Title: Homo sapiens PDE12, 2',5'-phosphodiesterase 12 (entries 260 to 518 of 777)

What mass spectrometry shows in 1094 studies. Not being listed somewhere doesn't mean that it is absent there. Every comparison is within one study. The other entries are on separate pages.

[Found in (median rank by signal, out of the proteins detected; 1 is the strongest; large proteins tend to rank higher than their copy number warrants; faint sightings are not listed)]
* KG-1a cells | rank 1900 of 6000 (1 study)
* myospheres | rank 1200 of 2500 (1 study)
* CD8+ T cells | rank 1300 of 2600 (3 studies, 960 to 1800)
* NCI-H1568 cells | rank 2100 of 7200 (1 study)
* regulatory T cells | rank 1400 of 3100 (1 study)
* OPM-2 cells | rank 2300 of 8100 (1 study)
* neural progenitor cells | rank 2200 of 7300 (3 studies, 2100 to 2400)
* A431 cells | rank 2300 of 8000 (2 studies, 2100 to 2400)
* olfactory bulb | rank 1500 of 3300 (1 study)
* MEG-01 cells | rank 2200 of 7300 (2 studies, 2100 to 2200)
* A549 cells | rank 2000 of 6300 (26 studies, middle half 1800 to 2300)
* SUP-T1 cells | rank 1300 of 2700 (2 studies, 1200 to 1400)
* Ishikawa cells | rank 1900 of 5400 (2 studies, 1800 to 1900)
* A549 cells (Homo sapiens with Influenza B virus) | rank 1900 of 5300 (1 study)
* trophectoderm stem cells | rank 1400 of 3000 (1 study)
* tonsil | rank 1800 of 5000 (1 study)
* Hep3B2.1-7 cells | rank 2100 of 6600 (1 study)
* A1847 cells | rank 1700 of 4400 (1 study)
* SET-2 cells | rank 2000 of 5900 (1 study)
* substantia nigra | rank 1800 of 5000 (2 studies, 1600 to 2100)
* colorectal cancer organoids | rank 2000 of 6300 (2 studies, 1900 to 2100)
* HEK293T cells (Homo sapiens with Severe acute respiratory syndrome coronavirus 2) | rank 1900 of 5200 (1 study)
* T47D cells | rank 1800 of 4800 (7 studies, 1100 to 2800)
* low-grade serous ovarian carcinoma cell lines | rank 1900 of 5500 (1 study)
* H4 neuroglioma cells | rank 1500 of 3500 (1 study)
* neurons | rank 2000 of 5800 (1 study)
* DKFZ-BT40 cells | rank 1900 of 5600 (1 study)
* cortical organoids | rank 1800 of 4900 (4 studies, 1100 to 2400)
* iPS cells | rank 2100 of 6700 (2 studies, 1900 to 2300)
* JeKo-1 cells | rank 1900 of 5500 (1 study)
* DAOY cells | rank 2000 of 5900 (2 studies, 1700 to 2300)
* UPMM3 cells | rank 1500 of 3200 (1 study)
* adipocytes | rank 1400 of 3000 (1 study)
* iPSC-derived macrophages | rank 1900 of 5300 (3 studies, 1600 to 1900)
* OCI-AML2 cells | rank 1900 of 5200 (2 studies, 1700 to 2100)
* CD4+ CAR-T cells | rank 1900 of 5100 (1 study)
* 1BR3-hTERT cells | rank 2200 of 7400 (1 study)
* mobilized peripheral blood CD34+ cells | rank 2400 of 8300 (1 study)
* iPSC-derived dopaminergic neurons | rank 2400 of 8800 (1 study)
* iPSC-derived midbrain dopaminergic neurons | rank 2200 of 6800 (2 studies, 2000 to 2300)
* neural stem cell spheroids | rank 1300 of 2600 (1 study)
* colorectal tumor | rank 1900 of 5100 (4 studies, 1300 to 2500)
* melanoma | rank 2200 of 7300 (3 studies, 1200 to 2500)
* Huh7 cells | rank 2300 of 7400 (9 studies, middle half 1600 to 2500)
* HBEC3-KT cells | rank 1800 of 4600 (1 study)
* UM-UC-3 cells | rank 1700 of 4100 (2 studies, 1400 to 2000)
* Caco-2 cells | rank 1800 of 4900 (6 studies, 1100 to 3200)
* fibroblasts (Homo sapiens with Murine respirovirus) | rank 2200 of 7300 (1 study)
* KBM-7 cells | rank 2300 of 7500 (1 study)
* gastric cancer cell lines | rank 2300 of 7500 (1 study)
* pericytes | rank 2100 of 6500 (1 study)
* LP-1 cells | rank 2400 of 8100 (1 study)
* monocyte-derived mature dendritic cells (Homo sapiens with Human alphaherpesvirus 1) | rank 1700 of 3900 (1 study)
* leukemic stem/progenitor cells | rank 2300 of 7800 (1 study)
* iPSC-derived astrocytes (Homo sapiens with JC polyomavirus) | rank 2300 of 7600 (1 study)
* Hs 578T cells | rank 2000 of 5600 (2 studies, 1600 to 2300)
* Merkel cell carcinoma xenograft tumor (Homo sapiens with Mus musculus) | rank 2700 of 11000 (1 study)
* MIA PaCa-2 cells | rank 2100 of 6100 (8 studies, middle half 1900 to 2300)
* H441 cells | rank 2300 of 7700 (2 studies, 1900 to 2800)
* T cells | rank 1700 of 4000 (7 studies, 1100 to 2600)
* low-grade serous ovarian cancer cells | rank 1600 of 3400 (1 study)
* kidney cortex | rank 1800 of 4600 (2 studies, 1800 to 1900)
* mature monocyte-derived dendritic cells | rank 1600 of 3800 (1 study)
* AMO-1 cells | rank 1900 of 5300 (1 study)
* patient-derived glioblastoma cells | rank 1700 of 4100 (1 study)
* dermal fibroblasts | rank 2000 of 5700 (8 studies, middle half 1900 to 2200)
* LM2 cells | rank 2300 of 7400 (1 study)
* A549 cells (Homo sapiens with Influenza A virus) | rank 2300 of 7100 (4 studies, 2200 to 2600)
* lymphoblastoid cells | rank 1600 of 3600 (2 studies, 1400 to 1900)
* ovarian tumor | rank 2300 of 7300 (3 studies, 1900 to 2700)
* enteroids | rank 2100 of 6300 (1 study)
* Calu-3 cells | rank 2300 of 7400 (2 studies, 2100 to 2600)
* Panc-1 cells | rank 2200 of 6600 (5 studies, 1700 to 3000)
* induced hepatocytes | rank 2100 of 5900 (1 study)
* fibroblasts | rank 2200 of 6800 (5 studies, 2000 to 2300)
* aortic endothelial cells | rank 2500 of 8600 (1 study)
* jejunal mucosa | rank 2200 of 6400 (1 study)
* double-positive cells | rank 2100 of 5800 (1 study)
* pancreas | rank 2100 of 6200 (3 studies, 1800 to 3200)
* iPSC-derived neuronal cells | rank 2400 of 7600 (1 study)
* AML cells | rank 2100 of 5800 (4 studies, 1600 to 2200)
* neuroepithelial stem cells | rank 1500 of 3200 (1 study)
* urothelial tumoroids | rank 1700 of 3800 (1 study)
* intestinal epithelial cell monolayers | rank 2000 of 5500 (1 study)
* OMM2.3 cells | rank 1600 of 3300 (1 study)
* monocyte-derived mature dendritic cells | rank 1700 of 3900 (1 study)
* K562 cells | rank 2100 of 6000 (22 studies, middle half 1500 to 2500)
* VM-Cub-1 cells | rank 1300 of 2400 (1 study)
* iPSC-derived midbrain progenitor cells | rank 2200 of 6700 (1 study)
* mesenchymal stem cells | rank 2200 of 6300 (3 studies, 2100 to 4200)
* MDA-MB-468 cells | rank 2100 of 6200 (4 studies, 1600 to 3800)
* IMR-90 cells | rank 2400 of 7500 (1 study)
* temporal cortex | rank 1900 of 4800 (2 studies, 1600 to 2200)
* cultured breast cell line | rank 2300 of 6900 (1 study)
* iPSC-derived microglia | rank 2200 of 6700 (2 studies, 1900 to 2600)
* NCI-H2030 cells | rank 2100 of 5600 (2 studies)
* esophagus | rank 2100 of 5800 (3 studies, 1800 to 2500)
* umbilical vein endothelial cells | rank 2100 of 5900 (3 studies, 1800 to 2200)
* U2OS cells | rank 2200 of 6400 (15 studies, middle half 1700 to 2800)
* SK-N-SH cells | rank 1600 of 3300 (1 study)
* MKN cells | rank 1300 of 2200 (1 study)
* iPSC-derived astrocytes | rank 2300 of 6800 (4 studies, 2000 to 3300)
* nasal mucosa | rank 1800 of 4000 (1 study)
* prostate cancer organoids | rank 2300 of 7100 (1 study)
* activated CD4+ T cells | rank 1600 of 3400 (1 study)
* SCC61 cells | rank 1600 of 3300 (1 study)
* N/TERT keratinocytes | rank 1900 of 4700 (1 study)
* MCF-7 cells | rank 2100 of 5900 (23 studies, middle half 1800 to 2700)
* transplanted colon organoids | rank 1900 of 4700 (1 study)
* NIH:OVCAR-3 cells | rank 2000 of 4900 (1 study)
* SK-N-SH cells (Homo sapiens with Japanese encephalitis virus) | rank 1600 of 3200 (1 study)
* naive B cells | rank 1600 of 3300 (2 studies, 1200 to 2000)
* KMS-34 cells | rank 1900 of 4700 (1 study)
* EA.hy926 cells | rank 2500 of 7900 (2 studies, 1900 to 3100)
* bone marrow reticulocytes | rank 1200 of 1700 (1 study)
* brain endothelial cells | rank 2600 of 8500 (1 study)
* pluripotent stem cells | rank 2100 of 5600 (1 study)
* MUTZ-3 cells | rank 1800 of 4200 (1 study)
* kidney | rank 1800 of 4200 (4 studies, 1800 to 2500)
* HPNE cells | rank 2000 of 4900 (1 study)
* THP-1 macrophages (Homo sapiens with Vaccinia virus) | rank 2400 of 7200 (1 study)
* peripheral blood leukocytes | rank 1800 of 4100 (1 study)
* Burkitt lymphoma tumor | rank 2000 of 4900 (1 study)
* hematopoietic stem cells | rank 1700 of 3500 (1 study)
* cervical squamous cell carcinoma cells | rank 2300 of 6300 (1 study)
* DU145 cells | rank 2200 of 6200 (2 studies, 1600 to 2900)
* triple-negative breast cancer cells | rank 1400 of 2300 (1 study)
* SK-N-SH cells (Homo sapiens with West Nile virus) | rank 1600 of 3200 (1 study)
* HFF-1 cells | rank 2400 of 7200 (2 studies, 2000 to 2800)
* macrophages | rank 1700 of 3600 (2 studies, 1300 to 2200)
* bronchial epithelial cells (Homo sapiens with Severe acute respiratory syndrome coronavirus 2) | rank 2100 of 5400 (1 study)
* SiHa cells (Homo sapiens with Human papillomavirus type 16) | rank 1800 of 3900 (1 study)
* breast | rank 2300 of 6600 (2 studies, 2300 to 2400)
* mature monocyte-derived dendritic cells (Homo sapiens with human herpesvirus 1) | rank 1800 of 3800 (1 study)
* naive pluripotent stem cells | rank 1900 of 4300 (1 study)
* dentate gyrus | rank 2000 of 4900 (1 study)
* HPB-ALL cells | rank 1600 of 3200 (1 study)
* bone marrow stromal stem cells | rank 1800 of 3700 (1 study)
* bronchial epithelial cells (Homo sapiens with Severe acute respiratory syndrome-related coronavirus) | rank 2100 of 5400 (1 study)
* brain microvascular endothelial cells | rank 2000 of 4900 (5 studies, 1800 to 2200)
* blastocyst | rank 2200 of 5800 (1 study)
* Calu-3 cells (Homo sapiens with Severe acute respiratory syndrome coronavirus 2) | rank 2500 of 7400 (4 studies, 2100 to 3600)
* SK-N-BE(2)-C cells | rank 2000 of 4700 (1 study)
* SNU-423 cells | rank 2400 of 6600 (1 study)
* lung microvascular endothelial cells | rank 2000 of 4600 (1 study)
* NALM-6 cells | rank 2600 of 8100 (1 study)
* pericytes (Homo sapiens with Human immunodeficiency virus 1 with Severe acute respiratory syndrome coronavirus 2) | rank 2400 of 6500 (1 study)
* HaCaT cells (Homo sapiens with Human alphaherpesvirus 1) | rank 2200 of 5800 (1 study)
* bronchial epithelial cells | rank 2200 of 5500 (1 study)
* cerebral cortex | rank 2200 of 5500 (4 studies, 1600 to 2800)
* PeTa cells | rank 1800 of 3700 (1 study)
* pericytes (Homo sapiens with Severe acute respiratory syndrome coronavirus 2) | rank 2400 of 6500 (1 study)
* adrenal gland | rank 2300 of 6300 (3 studies, 1800 to 2400)
* glioblastoma primary cells | rank 1700 of 3200 (1 study)
* foreskin fibroblasts | rank 2500 of 7200 (1 study)
* HepaRG cells | rank 1400 of 2200 (2 studies, 1300 to 1400)
* dermal microvascular endothelial cells | rank 2400 of 6700 (2 studies, 1600 to 3200)
* OCI cells | rank 1600 of 2900 (1 study)
* intrahepatic cholangiocarcinoma cell lines | rank 1500 of 2700 (1 study)
* right atrium | rank 2200 of 5200 (2 studies, 2100 to 2200)
* JHOC-5 cells | rank 2500 of 6900 (2 studies, 2400 to 2500)
* colorectal adenoma | rank 2100 of 5200 (2 studies, 2000 to 2300)
* HEL92.1.7 cells | rank 2300 of 5800 (1 study)
* liver metastasis | rank 2500 of 7000 (1 study)
* THP-1 macrophages | rank 2200 of 5500 (6 studies, 1500 to 2600)
* SK-N-BE(2) cells | rank 2400 of 6600 (2 studies, 1600 to 3300)
* A549 cells (Homo sapiens with Human adenovirus C serotype 5) | rank 2200 of 5600 (1 study)
* PEO1 cells | rank 2400 of 6300 (1 study)
* WPMY-1 cells | rank 1700 of 3100 (1 study)
* SK-OV-3 cells | rank 2100 of 4800 (3 studies, 1800 to 2500)
* myotubes | rank 2100 of 4800 (1 study)
* DKFZ-BT66 cells | rank 2300 of 5700 (1 study)
* limbal epithelial stem cells | rank 1900 of 4100 (1 study)
* hippocampus | rank 1900 of 4200 (3 studies, 1700 to 2100)
* Huh7 cells (Homo sapiens with Severe acute respiratory syndrome coronavirus 2) | rank 2300 of 5900 (2 studies, 2100 to 2500)
* synovial membrane | rank 2500 of 7000 (1 study)
* iPSC-derived endothelial cells | rank 2500 of 6700 (1 study)
* monocyte-derived mature dendritic cells (Homo sapiens with Human alphaherpesvirus 2) | rank 1900 of 3900 (1 study)
* SK-N-SH cells (Homo sapiens with Severe acute respiratory syndrome coronavirus 2) | rank 2100 of 4600 (1 study)
* HUVEC | rank 2400 of 6500 (5 studies, 1600 to 2700)
* pancreatic neuroendocrine neoplasm | rank 2500 of 7000 (1 study)
* KCNR cells | rank 2800 of 8700 (1 study)
* kidney endothelial cells | rank 2800 of 8500 (1 study)
* NCI-H838 cells | rank 1700 of 3100 (1 study)
* OE19 cells | rank 1700 of 3200 (1 study)
* tear fluid | rank 1700 of 3200 (2 studies, 1600 to 1800)
* pancreatic islets | rank 2100 of 4700 (3 studies, 1800 to 2200)
* A549 cells (Homo sapiens with Severe acute respiratory syndrome coronavirus 2) | rank 1900 of 4100 (4 studies, 1500 to 3300)
* HD-MB03 cells | rank 2000 of 4300 (2 studies, 1400 to 2600)
* HT-29 cells | rank 2600 of 7500 (5 studies, 1100 to 3000)
* giant cell tumor of bone cells | rank 2600 of 7000 (1 study)
* skeletal muscle myotubes | rank 1800 of 3400 (2 studies, 1300 to 2300)
* soleus muscle | rank 2300 of 5800 (1 study)
* RPE1 cells | rank 1900 of 3800 (4 studies, 1600 to 2100)
* LM3 cells | rank 2200 of 5300 (1 study)
* SGBS preadipocytes | rank 1600 of 2600 (1 study)
* THP-1 cells (Homo sapiens with Semliki Forest virus) | rank 2200 of 4900 (1 study)
* dermal lymphatic endothelial cells | rank 2100 of 4600 (1 study)
* granulosa cells | rank 1900 of 4000 (4 studies, 1600 to 2700)
* exocrine pancreas | rank 2400 of 5800 (2 studies, 2200 to 2500)
* cardiac endothelial cells | rank 2800 of 8400 (1 study)
* urothelial tumor cells | rank 1900 of 3700 (1 study)
* UMRC-2 cells | rank 1500 of 2400 (1 study)
* low-density neutrophils | rank 1800 of 3200 (1 study)
* KM12L4a cells | rank 2300 of 5600 (1 study)
* MCF7-TR cells | rank 1700 of 3100 (1 study)
* motor cortex | rank 1700 of 3000 (1 study)
* cerebellum | rank 1900 of 3700 (3 studies, 1400 to 2200)
* glioblastoma tumor | rank 1800 of 3100 (1 study)
* thymus | rank 1700 of 3100 (1 study)
* embryoid bodies | rank 2700 of 7200 (1 study)
* kidney tubular epithelial cells | rank 3000 of 9200 (1 study)
* parietal cortex | rank 1900 of 3700 (1 study)
* brainstem | rank 2000 of 4000 (1 study)
* synovial fibroblasts | rank 2400 of 6000 (1 study)
* mature monocyte-derived dendritic cells (Homo sapiens with human herpesvirus 2) | rank 2000 of 3800 (1 study)
* hESC-derived organoids | rank 2700 of 7200 (1 study)
* JSQ-3 cells | rank 1800 of 3300 (1 study)
* SKOV3-IP1 cells | rank 2500 of 6300 (1 study)
* bone marrow mesenchymal stem cells | rank 2400 of 5500 (2 studies, 1800 to 2900)
* coronary artery smooth muscle cells | rank 1900 of 3700 (2 studies, 1500 to 2400)
* endothelial colony forming cells | rank 2900 of 8300 (1 study)
* MDA-MB-415 cells | rank 2000 of 4000 (1 study)
* SUIT-2 cells | rank 1600 of 2500 (1 study)
* cancer-associated fibroblasts | rank 2600 of 6700 (2 studies, 2300 to 3000)
* MKL-1 cells (Homo sapiens with Merkel cell polyomavirus) | rank 2000 of 3900 (1 study)
* left atrium | rank 2300 of 5300 (1 study)
* OCI-Ly1 cells | rank 2800 of 7900 (1 study)
* lung endothelial cells | rank 2900 of 8500 (1 study)
* H1792 cells | rank 1700 of 2900 (1 study)
* left ventricle myocardium | rank 1600 of 2700 (1 study)
* iris | rank 1700 of 2800 (1 study)
* UT-7 cells | rank 2500 of 5900 (1 study)
* meibomian gland carcinoma cells | rank 2000 of 3800 (1 study)
* intermediate monocytes | rank 2100 of 4100 (1 study)
* coronary artery endothelial cells | rank 2200 of 4800 (2 studies, 1900 to 2600)
* C3A cells | rank 1900 of 3400 (1 study)
* luminal progenitor cells | rank 2500 of 5800 (1 study)
* H226 cells | rank 1800 of 3100 (1 study)
* Panc 10.05 cells | rank 2400 of 5500 (1 study)
* PNT1A cells | rank 2400 of 5300 (1 study)
* lung | rank 2500 of 5800 (5 studies, 1800 to 3400)
* Caki-1 cells | rank 1900 of 3400 (1 study)
* BT-549 cells | rank 2700 of 7000 (3 studies, 2400 to 2900)
* skin | rank 2300 of 5000 (4 studies, 2200 to 3100)
* pancreatic duct-like organoids | rank 2300 of 5200 (2 studies, 2200 to 2500)
* ACHN cells | rank 1900 of 3400 (1 study)
* HMC3 cells | rank 2900 of 8100 (2 studies)
* CaOV3 cells | rank 2300 of 5000 (1 study)
* HSMM-C3 cells | rank 2100 of 4100 (1 study)
* Expi293F cells | rank 1900 of 3400 (1 study)
* HMEC-1 cells | rank 1900 of 3300 (1 study)
* olfactory neuroepithelial cells | rank 1800 of 2900 (1 study)
* RH36 cells | rank 2100 of 4300 (1 study)
* liver endothelial cells | rank 3000 of 8400 (1 study)
* RPTEC/TERT1 cells | rank 1900 of 3300 (2 studies, 1600 to 2200)
* GAMG cells | rank 2700 of 7000 (2 studies, 1600 to 3900)
* UPMM2 cells | rank 1800 of 3000 (1 study)
* KGN cells | rank 2100 of 4100 (3 studies, 1900 to 2100)